# DG 20:3_18:0

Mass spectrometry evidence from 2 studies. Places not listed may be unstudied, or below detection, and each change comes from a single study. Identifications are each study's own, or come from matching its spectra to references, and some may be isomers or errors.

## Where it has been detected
- U2OS cells (Homo sapiens) — 1 study
- liver (Mus musculus) — 1 study
- brain (Mus musculus) — 1 study